Proteome of sorted Purkinje neurons from 4-week-old control mice [1-219 of 2635]

Purkinje neurons, the large inhibitory output neurons of the cerebellar cortex, were labelled with a Cre-dependent yellow fluorescent protein (YFP) reporter. Brightly fluorescent cells were then isolated from the cerebellum of 4-week-old control mice by fluorescence-activated sorting. These animals serve as the healthy reference for mice whose Purkinje neurons lack the mitochondrial fusion protein mitofusin 2.

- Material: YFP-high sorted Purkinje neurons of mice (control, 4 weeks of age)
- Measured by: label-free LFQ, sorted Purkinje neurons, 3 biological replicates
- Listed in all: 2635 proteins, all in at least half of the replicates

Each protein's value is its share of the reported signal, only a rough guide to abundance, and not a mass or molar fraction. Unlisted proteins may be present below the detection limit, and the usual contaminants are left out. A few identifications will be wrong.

- Atp5f1b ATP synthase F(1) complex catalytic subunit beta, mitochondrial [P56480]  3.6%
- Atp5f1a ATP synthase F(1) complex subunit alpha, mitochondrial [Q03265]  2.8%
- Actg1 Actin, cytoplasmic 2 [P63260]  2.6%
- Itpr1 Inositol 1,4,5-trisphosphate-gated calcium channel ITPR1 [P11881]  1.8%
- Mdh2 Malate dehydrogenase, mitochondrial [P08249]  1.5%
- Atp1a3 Sodium/potassium-transporting ATPase subunit alpha-3 [Q6PIC6]  1.5%
- Tubb4b Tubulin beta-4B chain [P68372]  1.5%
- Aco2 Aconitate hydratase, mitochondrial [Q99KI0]  1.4%
- Ckb Creatine kinase B-type [Q04447]  1.4%
- Tuba1b Tubulin alpha-1B chain [P05213]  1.2%
- Hspa5 Endoplasmic reticulum chaperone BiP [P20029]  0.99%
- Got2 Aspartate aminotransferase, mitochondrial [P05202]  0.93%
- Gapdh Glyceraldehyde-3-phosphate dehydrogenase [P16858]  0.9%
- Hspd1 60 kDa heat shock protein, mitochondrial [P63038]  0.89%
- Aldoa Fructose-bisphosphate aldolase A [P05064]  0.86%
- Dpysl2 Dihydropyrimidinase-related protein 2 [O08553]  0.82%
- Stxbp1 Syntaxin-binding protein 1 [O08599]  0.81%
- Sptan1 Spectrin alpha chain, non-erythrocytic 1 [A3KGU9]  0.8%
- Hspa8 Heat shock cognate 71 kDa protein [P63017]  0.77%
- Ppia Peptidyl-prolyl cis-trans isomerase A [P17742]  0.73%
- Aldoc Fructose-bisphosphate aldolase C [P05063]  0.71%
- Myh10 Myosin-10 [Q61879]  0.67%
- Vdac1 Non-selective voltage-gated ion channel VDAC1 [Q60932]  0.65%
- Pkm Pyruvate kinase PKM [P52480]  0.63%
- Eno1 Alpha-enolase [P17182]  0.63%
- Atp2a2 Sarcoplasmic/endoplasmic reticulum calcium ATPase 2 [O55143]  0.62%
- H4c1 Histone H4 [P62806]  0.61%
- Slc25a5 ADP/ATP translocase 2 [P51881]  0.58%
- Acat1 Acetyl-CoA acetyltransferase, mitochondrial [Q8QZT1]  0.53%
- Uqcrc2 Cytochrome b-c1 complex subunit 2, mitochondrial [Q9DB77]  0.52%
- Uqcrc1 Cytochrome b-c1 complex subunit 1, mitochondrial [Q9CZ13]  0.52%
- Ckmt1 Creatine kinase U-type, mitochondrial [P30275]  0.52%
- Pdia3 Protein disulfide-isomerase A3 [P27773]  0.51%
- H2bc7 Histone H2B type 1-F/J/L [P10853]  0.5%
- Atp5pd ATP synthase peripheral stalk subunit d, mitochondrial [Q9DCX2]  0.47%
- Sptbn2 Spectrin beta chain [Q68FG2]  0.46%
- Cox6c Cytochrome c oxidase subunit 6C [Q9CPQ1]  0.44%
- Tpi1 Triosephosphate isomerase [P17751]  0.43%
- Calm3/Calm2/Calm1 Calmodulin-3 [P0DP28]  0.42%
- Eno2 Gamma-enolase [P17183]  0.4%
- Atp5po ATP synthase peripheral stalk subunit OSCP, mitochondrial [Q9DB20]  0.38%
- Cox6b1 Cytochrome c oxidase subunit 6B1 [P56391]  0.38%
- Dnm1 Dynamin-1 [P39053]  0.38%
- Dld Dihydrolipoyl dehydrogenase, mitochondrial [O08749]  0.37%
- Prkcg Protein kinase C gamma type [P63318]  0.37%
- Oxct1 Succinyl-CoA:3-ketoacid coenzyme A transferase 1, mitochondrial [Q9D0K2]  0.37%
- Immt MICOS complex subunit Mic60 [Q8CAQ8]  0.36%
- Gnao1 Guanine nucleotide-binding protein G(o) subunit alpha [P18872]  0.36%
- Snap25 Synaptosomal-associated protein 25 [P60879]  0.35%
- Atp6v1a V-type proton ATPase catalytic subunit A [P50516]  0.35%
- Camk2b Calcium/calmodulin-dependent protein kinase type II subunit beta [P28652]  0.34%
- Cox4i1 Cytochrome c oxidase subunit 4 isoform 1, mitochondrial [P19783]  0.34%
- Ndufs1 NADH-ubiquinone oxidoreductase 75 kDa subunit, mitochondrial [Q91VD9]  0.33%
- Pdha1 Pyruvate dehydrogenase E1 component subunit alpha, somatic form, mitochondrial [P35486]  0.33%
- Tubb2b Tubulin beta-2B chain [Q9CWF2]  0.33%
- Cfl1 Cofilin-1 [P18760]  0.33%
- Cs Citrate synthase, mitochondrial [Q9CZU6]  0.33%
- Idh3a Isocitrate dehydrogenase [NAD] subunit alpha, mitochondrial [Q9D6R2]  0.32%
- Atp6v1b2 V-type proton ATPase subunit B, brain isoform [P62814]  0.32%
- Syn1 Synapsin-1 [O88935]  0.32%
- Hspe1 10 kDa heat shock protein, mitochondrial [Q64433]  0.32%
- Atp2b2 Calcium-transporting ATPase [S4R1C4]  0.32%
- Sptbn1 Spectrin beta chain, non-erythrocytic 1 [Q62261]  0.32%
- Actc1/Acta1/Actg2/… Actin, alpha cardiac muscle 1 [P68033]  0.32%
- Sdha Succinate dehydrogenase [ubiquinone] flavoprotein subunit, mitochondrial [Q8K2B3]  0.31%
- Ywhaz 14-3-3 protein zeta/delta [P63101]  0.31%
- Atp1a1 Sodium/potassium-transporting ATPase subunit alpha-1 [Q8VDN2]  0.31%
- Cox5a Cytochrome c oxidase subunit 5A, mitochondrial [P12787]  0.3%
- Atp2a3 Sarcoplasmic/endoplasmic reticulum calcium ATPase 3 [Q64518]  0.3%
- Glg1 Golgi apparatus protein 1 [Q61543]  0.29%
- Ogdh 2-oxoglutarate dehydrogenase complex component E1 [Q60597]  0.29%
- Prdx5 Peroxiredoxin-5, mitochondrial [P99029]  0.29%
- Idh3b Isocitrate dehydrogenase [NAD] subunit, mitochondrial [Q91VA7]  0.28%
- Calr Calreticulin [P14211]  0.28%
- Hspa9 Stress-70 protein, mitochondrial [P38647]  0.28%
- Ywhag 14-3-3 protein gamma [P61982]  0.28%
- Mdh1 Malate dehydrogenase, cytoplasmic [P14152]  0.27%
- Cltc Clathrin heavy chain 1 [Q68FD5]  0.26%
- H3c2 Histone H3.2 [P84228]  0.26%
- Atp5f1c ATP synthase F(1) complex subunit gamma, mitochondrial [Q91VR2]  0.26%
- Hba Hemoglobin subunit alpha [P01942]  0.26%
- Stx1b Syntaxin-1B [P61264]  0.26%
- Tubb4a Tubulin beta-4A chain [Q9D6F9]  0.25%
- Crmp1 Dihydropyrimidinase-related protein 1 [Q6P1J1]  0.25%
- Hsp90b1 Endoplasmin [P08113]  0.24%
- Ckap4 Cytoskeleton-associated protein 4 [Q8BMK4]  0.24%
- Pgk1 Phosphoglycerate kinase 1 [P09411]  0.23%
- Slc25a4 ADP/ATP translocase 1 [P48962]  0.23%
- Abat 4-aminobutyrate aminotransferase, mitochondrial [P61922]  0.23%
- Gnb1 Guanine nucleotide-binding protein G(I)/G(S)/G(T) subunit beta-1 [P62874]  0.23%
- Fh Fumarate hydratase, mitochondrial [P97807]  0.23%
- Hbb-b1 Hemoglobin subunit beta-1 [P02088]  0.23%
- Nsf Vesicle-fusing ATPase [P46460]  0.22%
- Septin7 Septin [E9Q1G8]  0.22%
- Ndufa4 Cytochrome c oxidase subunit NDUFA4 [Q62425]  0.22%
- Pdhb Pyruvate dehydrogenase E1 component subunit beta, mitochondrial [Q9D051]  0.22%
- Eef1a2 Elongation factor 1-alpha 2 [P62631]  0.21%
- Erp29 Endoplasmic reticulum resident protein 29 [P57759]  0.21%
- Atp1a2 Sodium/potassium-transporting ATPase subunit alpha-2 [Q6PIE5]  0.21%
- Gdi1 Rab GDP dissociation inhibitor alpha [P50396]  0.21%
- Ina Alpha-internexin [P46660]  0.21%
- Tufm Elongation factor Tu, mitochondrial [Q8BFR5]  0.2%
- Atp5me ATP synthase F(0) complex subunit e, mitochondrial [Q06185]  0.2%
- Atp5pb ATP synthase peripheral stalk subunit b, mitochondrial [Q9CQQ7]  0.2%
- Nefm Neurofilament medium polypeptide [P08553]  0.2%
- D430041D05Rik RIKEN cDNA D430041D05 gene [F6ZGR6]  0.19%
- Vdac2 Non-selective voltage-gated ion channel VDAC2 [Q60930]  0.19%
- Hsp90ab1 Heat shock protein HSP 90-beta [P11499]  0.19%
- Pgam1 Phosphoglycerate mutase 1 [Q9DBJ1]  0.18%
- Anxa6 Annexin A6 [P14824]  0.18%
- Uqcrb Cytochrome b-c1 complex subunit 7 [Q9D855]  0.18%
- Glud1 Glutamate dehydrogenase 1, mitochondrial [P26443]  0.18%
- Hk1 Hexokinase-1 [P17710]  0.18%
- Ndufv1 NADH dehydrogenase [ubiquinone] flavoprotein 1, mitochondrial [Q91YT0]  0.18%
- Ank2 Ankyrin 2, brain [S4R2F3]  0.17%
- Atp5pf ATP synthase peripheral stalk subunit F6, mitochondrial [P97450]  0.17%
- Hdlbp Vigilin [Q8VDJ3]  0.17%
- Sh3gl2 Endophilin-A1 [Q62420]  0.17%
- Phb2 Prohibitin-2 [O35129]  0.17%
- Nefl Neurofilament light polypeptide [P08551]  0.17%
- Phb1 Prohibitin 1 [P67778]  0.17%
- Dbi Acyl-CoA-binding protein [P31786]  0.16%
- Glul Glutamine synthetase [P15105]  0.16%
- Atp6v1e1 V-type proton ATPase subunit E 1 [P50518]  0.16%
- Ywhae 14-3-3 protein epsilon [P62259]  0.16%
- Dlat Dihydrolipoyllysine-residue acetyltransferase component of pyruvate dehydrogenase complex, mitochondrial [Q8BMF4]  0.15%
- Atp1b1 Sodium/potassium-transporting ATPase subunit beta-1 [P14094]  0.15%
- Vps4a Vacuolar protein sorting-associated protein 4A [Q8VEJ9]  0.15%
- Cox6a1 Cytochrome c oxidase subunit 6A1, mitochondrial [P43024]  0.15%
- Pakap Paralemmin A kinase anchor protein [A2API8]  0.15%
- Plp1 Myelin proteolipid protein [P60202]  0.15%
- Idh3g Isocitrate dehydrogenase [NAD] subunit gamma 1, mitochondrial [P70404]  0.14%
- Ywhah 14-3-3 protein eta [P68510]  0.14%
- Pc Pyruvate carboxylase, mitochondrial [Q05920]  0.14%
- Gpi Glucose-6-phosphate isomerase [P06745]  0.14%
- Sdhb Succinate dehydrogenase [ubiquinone] iron-sulfur subunit, mitochondrial [Q9CQA3]  0.14%
- Suclg1 Succinate--CoA ligase [ADP/GDP-forming] subunit alpha, mitochondrial [Q9WUM5]  0.14%
- Ldhb L-lactate dehydrogenase B chain [P16125]  0.14%
- Aldh5a1 Succinate-semialdehyde dehydrogenase, mitochondrial [Q8BWF0]  0.13%
- Magi1 Membrane-associated guanylate kinase, WW and PDZ domain-containing protein 1 [Q6RHR9]  0.13%
- H2ax Histone H2AX [P27661]  0.13%
- Tubb3 Tubulin beta-3 chain [Q9ERD7]  0.13%
- Uqcrfs1 Cytochrome b-c1 complex subunit Rieske, mitochondrial [Q9CR68]  0.13%
- Tuba1a Tubulin alpha-1A chain [P68369]  0.13%
- Opa1 Dynamin-like GTPase OPA1, mitochondrial [P58281]  0.13%
- Canx Calnexin [P35564]  0.13%
- Dpysl4 Dihydropyrimidinase-related protein 4 [O35098]  0.13%
- Ndufa8 NADH dehydrogenase [ubiquinone] 1 alpha subcomplex subunit 8 [Q9DCJ5]  0.13%
- Sod2 Superoxide dismutase [Mn], mitochondrial [P09671]  0.13%
- Sucla2 Succinate--CoA ligase [ADP-forming] subunit beta, mitochondrial [Q9Z2I9]  0.13%
- Bsn Protein bassoon [O88737]  0.13%
- H2ac20/Hist2h2aa1 Histone H2A type 2-C [Q64523]  0.13%
- Ndufa10 NADH dehydrogenase [ubiquinone] 1 alpha subcomplex subunit 10, mitochondrial [Q99LC3]  0.12%
- Atp5f1d ATP synthase F(1) complex subunit delta, mitochondrial [Q9D3D9]  0.12%
- Pacsin1 Protein kinase C and casein kinase substrate in neurons protein 1 [Q61644]  0.12%
- Slc25a3 Solute carrier family 25 member 3 [Q8VEM8]  0.12%
- Atp1b2 Sodium/potassium-transporting ATPase subunit beta-2 [P14231]  0.12%
- Tuba4a Tubulin alpha-4A chain [P68368]  0.12%
- Ndufa9 NADH dehydrogenase [ubiquinone] 1 alpha subcomplex subunit 9, mitochondrial [Q9DC69]  0.12%
- Cyc1 Cytochrome c1, heme protein, mitochondrial [Q9D0M3]  0.12%
- Cox5b Cytochrome c oxidase subunit 5B, mitochondrial [P19536]  0.12%
- Uqcrh Cytochrome b-c1 complex subunit 6, mitochondrial [P99028]  0.12%
- Uqcrq Cytochrome b-c1 complex subunit 8 [Q9CQ69]  0.11%
- Atp6v1g2 V-type proton ATPase subunit G 2 [Q9WTT4]  0.11%
- Tubb5 Tubulin beta-5 chain [P99024]  0.11%
- Tpm3 Tropomyosin alpha-3 chain [P21107]  0.11%
- Homer3 Homer protein homolog 3 [Q99JP6]  0.11%
- Vcp Transitional endoplasmic reticulum ATPase [Q01853]  0.11%
- Got1 Aspartate aminotransferase, cytoplasmic [P05201]  0.11%
- Ndufb9 NADH dehydrogenase [ubiquinone] 1 beta subcomplex subunit 9 [Q9CQJ8]  0.11%
- Etfa Electron transfer flavoprotein subunit alpha, mitochondrial [Q99LC5]  0.11%
- Nefh Neurofilament heavy polypeptide [P19246]  0.11%
- Ndufb10 NADH dehydrogenase [ubiquinone] 1 beta subcomplex subunit 10 [Q9DCS9]  0.11%
- Atp6v0a1 V-type proton ATPase 116 kDa subunit a 1 [Q9Z1G4]  0.11%
- Hsp90aa1 Heat shock protein HSP 90-alpha [P07901]  0.11%
- Chchd3 MICOS complex subunit Mic19 [Q9CRB9]  0.11%
- Mapt Microtubule-associated protein tau [P10637]  0.11%
- Thy1 Thy-1 membrane glycoprotein [P01831]  0.1%
- Syn2 Synapsin-2 [Q64332]  0.1%
- Ywhaq 14-3-3 protein theta [P68254]  0.1%
- Slc1a3 Excitatory amino acid transporter 1 [P56564]  0.1%
- Ndufa5 NADH dehydrogenase [ubiquinone] 1 alpha subcomplex subunit 5 [Q9CPP6]  0.1%
- Pebp1 Phosphatidylethanolamine-binding protein 1 [P70296]  0.099%
- Ndufa7 NADH dehydrogenase [ubiquinone] 1 alpha subcomplex subunit 7 [Q9Z1P6]  0.099%
- H2aj Histone H2A.J [Q8R1M2]  0.097%
- Vamp2 Vesicle-associated membrane protein 2 [P63044]  0.097%
- Bdh1 D-beta-hydroxybutyrate dehydrogenase, mitochondrial [Q80XN0]  0.096%
- Atp5mf ATP synthase F(0) complex subunit f, mitochondrial [P56135]  0.096%
- Dlst Dihydrolipoyllysine-residue succinyltransferase component of 2-oxoglutarate dehydrogenase complex, mitochondrial [Q9D2G2]  0.095%
- Cox7c Cytochrome c oxidase subunit 7C, mitochondrial [P17665]  0.094%
- H1-2 Histone H1.2 [P15864]  0.093%
- Camk2a Calcium/calmodulin-dependent protein kinase type II subunit alpha [P11798]  0.093%
- Tubb2a Tubulin beta-2A chain [Q7TMM9]  0.093%
- Nme2 Nucleoside diphosphate kinase B [Q01768]  0.091%
- Ndufa12 NADH dehydrogenase [ubiquinone] 1 alpha subcomplex subunit 12 [Q7TMF3]  0.091%
- Dync1h1 Cytoplasmic dynein 1 heavy chain 1 [Q9JHU4]  0.091%
- Syt2 Synaptotagmin-2 [P46097]  0.09%
- Ogdhl 2-oxoglutarate dehydrogenase-like, mitochondrial [E9Q7L0]  0.09%
- Pfkm ATP-dependent 6-phosphofructokinase, muscle type [P47857]  0.088%
- Mtatp8 ATP synthase F(0) complex subunit 8 [P03930]  0.088%
- Uba1 Ubiquitin-like modifier-activating enzyme 1 [Q02053]  0.088%
- Nucb1 Nucleobindin-1 [Q02819]  0.088%
- Ndufb4 NADH dehydrogenase [ubiquinone] 1 beta subcomplex subunit 4 [Q9CQC7]  0.087%
- Ywhab 14-3-3 protein beta/alpha [Q9CQV8]  0.087%
- Gatd3 Glutamine amidotransferase-like class 1 domain-containing protein 3, mitochondrial [Q9D172]  0.087%
- Ank1 Ankyrin-1 [Q02357]  0.086%
- Septin8 Septin 8 [B1AQZ0]  0.085%
- Ghitm Growth hormone-inducible transmembrane protein [Q91VC9]  0.085%
- Mog Myelin-oligodendrocyte glycoprotein [Q61885]  0.085%
- Eef1a1 Elongation factor 1-alpha 1 [P10126]  0.085%
- Slc25a12 Electrogenic aspartate/glutamate antiporter SLC25A12, mitochondrial [Q8BH59]  0.085%
- Atp5f1e ATP synthase F(1) complex subunit epsilon, mitochondrial [P56382]  0.084%
- Snca Alpha-synuclein [O55042]  0.083%
- H3-3a/H3-5 Histone H3.3 [P84244]  0.083%
- Camk2d calcium/calmodulin-dependent protein kinase [E9Q1W0]  0.082%
- Rph3a Rabphilin-3A [P47708]  0.081%
- Ndufs4 NADH dehydrogenase [ubiquinone] iron-sulfur protein 4, mitochondrial [Q9CXZ1]  0.081%
- Myo5a Unconventional myosin-Va [Q99104]  0.081%
- Nptn Neuroplastin [P97300]  0.081%

Several proteins characteristic of Purkinje neurons rank high, including the IP3 receptor Itpr1, the SERCA pump Atp2a2, protein kinase C gamma (Prkcg), beta-III spectrin (Sptbn2) and aldolase C (Aldoc, also called zebrin II). ATP synthase subunits and the TCA cycle enzymes Mdh2 and Aco2 are also very prominent, which fits the high oxidative demand of these neurons. Sorted cells can carry along some debris from surrounding tissue.